**E3 ubiquitin-protein ligase MARCHF7 (MARCHF7) in Homo sapiens**

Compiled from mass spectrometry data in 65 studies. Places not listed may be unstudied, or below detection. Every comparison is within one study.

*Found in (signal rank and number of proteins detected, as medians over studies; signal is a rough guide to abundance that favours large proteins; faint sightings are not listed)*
- MD55A3 cells: #2800 of 7700 (1 study)
- soleus muscle: #3000 of 5800 (1 study)
- HFFF-TERT fibroblasts (Homo sapiens with human cytomegalovirus): #3900 of 7300 (1 study)
- NCI-H929 cells: #4500 of 8500 (1 study)
- MDA-MB-231 cells: #4500 of 7900 (2 studies, 2800 to 6100)
- HEK293 cells: #4700 of 8700 (3 studies, 3600 to 7100)
- induced pluripotent stem cells: #4800 of 8000 (3 studies, 4400 to 6400)
- HEK293T cells: #4300 of 6300 (3 studies, 4000 to 6700)
- HT-1080 cells: #5000 of 8500 (2 studies)
- SK-MEL-147 cells: #5100 of 8000 (1 study)
- Huh7 cells: #6100 of 11000 (1 study)
- JJN-3 cells: #5400 of 8400 (1 study)
- Flp-In T-REx 293 cells: #5400 of 8300 (1 study)
- CD4+ T cells: #5200 of 7700 (1 study)
- Jurkat cells: #5400 of 8100 (2 studies, 4900 to 5900)
- A431 cells: #5400 of 7900 (1 study)
- HCT116 cells: #6300 of 11000 (1 study)
- embryoid bodies: #6000 of 9500 (1 study)
- embryonic stem cells: #6100 of 8900 (1 study)
- 1321N1 cells: #6800 of 11000 (1 study)
- LS180 cells: #6800 of 11000 (1 study)
- iPSC-derived cardiomyocytes: #7100 of 11000 (1 study)
- D283 Med cells: #6600 of 9600 (1 study)
- MDA-MB-468 cells: #7000 of 11000 (1 study)

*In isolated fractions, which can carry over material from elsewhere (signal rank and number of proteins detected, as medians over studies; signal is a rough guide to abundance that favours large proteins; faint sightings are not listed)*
- HEK293T cells, polyG inclusions: #150 of 520 (1 study)
- H1299 cells, nuclear inclusions: #500 of 3300 (1 study)

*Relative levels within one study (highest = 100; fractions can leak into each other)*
- SUM149PT cells 100, BT-20 cells 92, CAL-51 cells 84, HCC1143 cells 83, down to MDA-MB-157 cells 35
- HCC1937 cells 100, MDA-MB-453 cells 62, MDA-MB-468 cells 61, BT-549 cells 56, down to SUM185PE cells 28

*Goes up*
- human HEK293 Flp-In T-REx cells expressing PSMA4-miniTurbo; MG132 (20 µM, 4 h) vs untreated: 4.7× (n=4)
- human HEK293T cells; MG132 vs DMSO in complete medium: 4.1× (n=4)
- human HEK293T cells; MG132 vs DMSO in cysteine-free medium: 3.2× (n=4)
- lysosomes purified from human HEK293T cells; LYSET knockout vs wild type: 2.4× (n=3)
- human HFFF-TERT fibroblasts; MG132 (from 2 h after infection) vs no MG132, in vaccinia virus infection at 12 h: 1.6× (n=3)
- human HMC3 microglial cells; narciclasine (24 h) vs DMSO: 2.7× (n=3)
- human HT-1080 fibrosarcoma cells; elesclomol with CuCl2 vs vehicle (DMSO): 2.8× (n=3)
- human IMR90 lung fibroblasts; 8 uM Bortezomib (4 h) vs untreated, proliferative cells: 3.4× (n=4)
- human IMR90 lung fibroblasts; 8 uM Bortezomib (4 h) vs untreated, senescent cells: 3.3× (n=4)
- human KASUMI-10 acute lymphoblastic leukemia cells; triciribine (6 h) vs DMSO (6 h): 1.4× (n=4)
- human OPM2 multiple myeloma cells; 100 nM carfilzomib (4 h) vs DMSO: 1.5× (n=3)
- human OPM2 multiple myeloma cells; 3 nM carfilzomib (16 h) vs DMSO: 2.9× (n=3)
- formalin-fixed paraffin-embedded testis biopsies from men with azoospermia; Sertoli cell only syndrome vs obstructive azoospermia with normal spermatogenesis: 4.8× (n=9)

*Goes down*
- human 1BR3-hTERT immortalized fibroblasts; 6 Gy irradiation (48 h) vs untreated, in PBRM1 knockout cells: 1.6× (n=2)
- human A549 cells; influenza A virus infection (18 h) vs mock: quantified only in mock (n=3)
- human Calu-3 cells; SARS-CoV-2 infection (24 h) vs mock: 1.5× (n=3)
- cultured human cells (FamC set); Torin vs DMSO: 1.5× (n=4)
- embryoid bodies differentiated from human hi12 iPSCs vs human hi12 induced pluripotent stem cells; embryoid bodies vs iPSCs: 2× (n=3)
- embryoid bodies differentiated from human H9 embryonic stem cells vs human H9 embryonic stem cells; embryoid body differentiation vs undifferentiated stem cells: 1.7× (n=3)
- embryoid bodies differentiated from human HS980 embryonic stem cells vs human HS980 embryonic stem cells; embryoid body differentiation vs undifferentiated stem cells: 1.4× (n=3)
- human HEK cells with inducible His-tagged SPG7; doxycycline-induced SPG7 E409Q vs uninduced (DMSO): 1.6× (n=5)
- human HMC3 microglial cells; Torin2 (24 h) vs DMSO: 1.5× (n=3)
- proliferative early-passage human IMR90 lung fibroblasts; serum starvation (0.01% FBS, 1 day) vs complete medium: 1.8× (n=3)
- induced hepatocytes differentiated from human iPSCs in culture vs human induced pluripotent stem cells; induced hepatocytes vs iPSCs, both control: quantified only in iPSC control (n=5)
- human hiPSC-derived Ngn2-induced neurons vs human hiPSCs; Ngn2-induced neurons (18 days) vs hiPSCs: 8.9× (n=2)
- human iPSC-derived cells carrying doxycycline-inducible NGN2, cultured feeder-free; day 7 of neuronal induction vs undifferentiated iPSCs: quantified only in iPSC (n=3)
- human iPSC-derived cells carrying doxycycline-inducible NGN2, cultured feeder-free; day 14 of neuronal induction vs undifferentiated iPSCs: quantified only in iPSC (n=3)
- human iPSC-derived cardiomyocytes; day 60 vs day 5 of maturation, cTnC D65A mutant: quantified only in D65A day 5 (n=3)
- human induced pluripotent stem cells differentiated into keratinocytes in culture; day 17 of differentiation vs day 0: 1.6× (n=5)
- human KOLF2.1J iPSCs differentiated into neurons in culture; day 3 of neuronal differentiation vs undifferentiated iPSCs: 2.7× (n=5)
- human KOLF2.1J iPSCs differentiated into neurons in culture; day 7 of neuronal differentiation vs undifferentiated iPSCs: 6.3× (n=5)
- human KOLF2.1J iPSCs differentiated into neurons in culture; day 10 of neuronal differentiation vs undifferentiated iPSCs: 4.9× (n=5)
- human KOLF2.1J iPSCs differentiated into neurons in culture; day 14 of neuronal differentiation vs undifferentiated iPSCs: quantified only in day 0 (n=5)
- human KOLF2.1J iPSCs differentiated into neurons in culture; day 21 of neuronal differentiation vs undifferentiated iPSCs: quantified only in day 0 (n=5)
- human K029A melanoma cells; chronic BRAF-inhibitor resistant vs parental, both DMSO-treated: 1.4× (n=3)
- human MCF7 breast cancer cells; tamoxifen-resistant (TAMR) vs parental, both serum-starved and unstimulated: 4× (n=3)
- human MDA-MB-231 breast cancer cells; WEHI-092 (10 µM, 24 h) vs DMSO: 1.8× (n=5)
- human MDA-MB-231 breast cancer cells; WEHI-092 (6 h) vs DMSO: 2.1× (n=5)
- human MDA-MB-231 breast cancer cells; WEHI-092 (24 h) vs DMSO: 1.8× (n=5)
- human MM.1S multiple myeloma cells; E14 (1 µM, 18 h) vs DMSO: 2.3× (n=4)
- human NCI-H1944 lung adenocarcinoma cells; IFN-γ (24 h) vs no IFN-γ, both with negative control siRNA: 1.6× (n=3)
- human PANC-1 pancreatic carcinoma cells; vvDD-IL2 vaccinia virus infection vs mock: 1.5× (n=4)
- human PANC-1 pancreatic cancer cells; RMC-7977 (24 h) vs DMSO: 2.5× (n=3)
- human PANC-1 pancreatic cancer cells; RMC-7977 (168 h) vs DMSO: 2.2× (n=3)
- human PaTu-8902 pancreatic cancer cells; 5 uM brequinar (7 days) vs DMSO: 1.6× (n=3)
- human PaTu-8988T pancreatic cancer cells; 5 uM brequinar (24 h) vs DMSO: 1.9× (n=3)
- human PC3 cells; compound T (48 h) vs DMSO: 2.4× (n=3)
- human SH-SY5Y neuroblastoma cells; differentiation for 10 days vs undifferentiated, wild type: 1.8× (n=3)

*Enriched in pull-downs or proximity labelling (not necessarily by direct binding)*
- anti-HA pull-downs from human cultured cells arrested in mitosis with nocodazole and treated with BI-2536; PLK1-3HA pull-down vs control pull-down: 10× (n=6)
- APEX2 proximity-labelling streptavidin pull-downs from human HEK293 Flp-In T-REx cells; APEX2-ULK1 vs APEX2 alone, both with non-targeting siRNA: quantified only in APEX2-ULK1, control siRNA (n=3)
- Strep-Tactin pull-downs from human HEK293T cell lysate; ubiquitin pull-down vs empty beads: quantified only in ubiquitin (n=3)
- APEX2 proximity-labelling streptavidin pull-downs from human U2OS Flp-In T-REx cells expressing mitochondria-anchored FRB-FIS1; APEX2-ULK1 wild type vs APEX2 alone, both tethered to mitochondria: quantified only in ULK1 wild-type (n=3)

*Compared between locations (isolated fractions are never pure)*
- human HEK293T cells expressing cleavable epitope-tagged SEC61b; microsomes vs cell lysate: 1.4× higher (n=3)

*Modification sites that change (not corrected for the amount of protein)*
- S129 phosphorylation (Q9H992): human BT-474 cells; 10% serum (10 min) vs untreated: 7.4× lower (n=4)
- S164 phosphorylation (Q9H992): human retinal pigment epithelial cells; okadaic acid vs untreated: 1.7× higher (n=3)
- S288 phosphorylation (Q9H992): human BT-474 cells; 10% serum (10 min) vs untreated: 2.1× lower (n=4)
- S300 phosphorylation (Q9H992): human BL-2 Burkitt lymphoma cells; 30 min anti-IgM stimulation vs unstimulated, both with DMSO solvent: 1.5× higher (n=2)
- S300 phosphorylation (Q9H992): human retinal pigment epithelial cells; USP7 inhibitor (2 h) vs untreated: 1.5× higher (n=3)
- S300 phosphorylation (Q9H992): human retinal pigment epithelial cells; USP7 inhibitor (4 h) vs untreated: 1.9× higher (n=2)
- S300 phosphorylation (Q9H992): human retinal pigment epithelial cells; okadaic acid vs untreated: 1.3× higher (n=3)
- S300 phosphorylation (Q9H992): human RPE-1 retinal pigment epithelial cells; DYRK1A(WT)-SFB overexpression vs parental: 1.4× lower (n=4)
- S300 phosphorylation (Q9H992): human RPE-1 retinal pigment epithelial cells; kinase-dead DYRK1A(K188R)-SFB vs wild-type DYRK1A-SFB overexpression: 1.4× higher (n=4)
- S300 phosphorylation (Q9H992): human SW-480 colorectal adenocarcinoma cells; LB-100 (4 µM, 12 h) vs untreated: 3.2× higher (n=4)
- S32 phosphorylation (Q9H992): human ML-1 cells; 10% serum (10 min) vs untreated: 12× lower (n=4)
- S32 phosphorylation (Q9H992): human OVCAR5 ovarian cancer cells; cisplatin for 24 h vs untreated, V5-CT45 cells: quantified only in CT45 untreated (n=4)